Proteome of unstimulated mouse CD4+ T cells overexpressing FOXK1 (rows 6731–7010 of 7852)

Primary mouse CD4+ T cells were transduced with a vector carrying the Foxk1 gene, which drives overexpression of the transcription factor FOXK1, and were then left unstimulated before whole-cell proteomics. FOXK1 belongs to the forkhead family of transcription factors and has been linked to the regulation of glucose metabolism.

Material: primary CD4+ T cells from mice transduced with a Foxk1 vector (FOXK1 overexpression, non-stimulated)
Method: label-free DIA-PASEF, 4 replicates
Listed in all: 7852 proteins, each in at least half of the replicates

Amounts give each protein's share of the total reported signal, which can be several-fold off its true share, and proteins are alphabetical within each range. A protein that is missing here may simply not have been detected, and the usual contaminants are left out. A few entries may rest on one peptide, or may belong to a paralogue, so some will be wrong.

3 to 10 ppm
1110065P20Rik
5730455P16Rik
9930111J21Rik2
Abcb11
Abl1
Abtb2
Acp2
Akt1s1
Alg6
Als2cl
Ampd3
Anapc11
Ankrd49
Ap4b1
Ap4e1
Ap4s1
Arap2
Arv1
As3mt
Asnsd1
Atpsckmt
Atraid
B3glct
B4galt7
Ca2
Cables2
Camsap1
Card6
Casp9
Ccdc82
Ccdc92
Ccnd2
Ccnd3
Ccne1
Cd151
Cdc25b
Cdkn1a
Cdpf1
Cep162
Cep170b
Cep63
Cep68
Cep72
Cfap97
Chpf
Chpf2
Chst2
Chsy1
Cibar1
Cmip
Cnep1r1
Cnih4
Coa8
Coq2
Cox18
Cpn1
Cpne2
Crtap
Ddah2
Ddhd1
Ddx59
Dgkd
Dnmt3b
Dxo
E2f2
Ece1
Edem1
Edem2
Eif1b
Enkd1
Entpd4
Ercc5
Erf
Eri3
Etv3
Faap100
Fam117b
Fam241a
Fam8a1
Fbxl15
Fbxl3
Fbxo11
Fbxw17
Fchsd1
Fem1b
Fhl1
Filip1l
Fkrp
Fosl2
Fundc1
Galc
Galnt4
Gm10033
Gm32717
Gnb1l
Golm2
Gorasp1
Gpam
Gpn2
Gpr180
Gpsm1
Gtpbp8
Gxylt1
Haao
Hace1
Haghl
Helq
Hivep3
Hmox1
Hps1
Hspg2
Hyls1
Ice1
Icmt
Ift172
Igfals
Igfbp4
Ikzf4
Il10rb
Impact
Ing3
Itprid2
Jaml
Kct2
Kif18a
Klrd1
Kmt2e
Lrrc1
Lrrc45
Lsm1
Lyrm7
Lyrm9
Mcm9
Mcph1
Mcrip2
Mdm1
Med21
Med31
Megf10
Mgat5
Mink1
Mmgt2
Mnt
Mrm1
Mrnip
Mrps36
Mterf2
Mterf3
Mutyh
Nek4
Net1
Nfil3
Nfya
Nid1
Nrn1
P3h1
Pabir1
Pak3
Pcbp3
Pcgf5
Pde4a
Pdf
Pex19
Pglyrp2
Phaf1
Phkb
Phkg2
Pigg
Pign
Pip5k1c
Plagl2
Plcb3
Pld4
Plxnd1
Pnpla7
Poglut3
Polm
Polr3d
Pomt1
Ppic
Ppp1r13b
Prf1
Prnp
Prorp
Ptgir
Ptp4a1
Ptpn3
Pttg1
Q8R092 (Protein C1orf43 homolog)
Q91WD4 (UPF0415 protein C7orf25 homolog)
Ralgapa1
Ralgapa2
Rap1gap2
Rb1cc1
Rbm12b1
Repin1
Rexo1
Rnf138
Rnf146
Rnf185
RO60
S100a16
Scaper
Scarb1
Sdhaf2
Sec14l1
Serpinh1
Setd1b
Setdb2
Sfmbt1
Shpk
Sinhcaf
Slc25a19
Slc25a25
Slc25a30
Slc35b4
Slc39a10
Slc4a10
Slc9a6
Slc9a8
Smcr8
Spin4
Spred2
Stard3
Stk11
Szt2
Taf1a
Taf9b
Tagln3
Tbc1d25
Tbc1d8b
Tdrkh
Tep1
Thap4
Tigd2
Tjap1
Tjp2
Tm2d2
Tmbim4
Tmem42
Tmtc4
Tnc
Tnfrsf1b
Tnfrsf26
Tnrc6c
Tom1l2
Trbv15
Treml2
Trim16
Trit1
Twnk
Txk
Ube2d2b
Ulk1
Ung
Urm1
Usp12
Usp37
Vps13d
Vps37a
Vps54
Wdr13
Wdr41
Yod1
Zbtb21
Zbtb45
Zc3h3
Zdhhc3
Zfand3
Zfp236
Zfp266
Zfp36l1
Zfp644
Zfp646
Zfp958
Zfyve26
Zmym5
Znf146
Znf639
Znhit1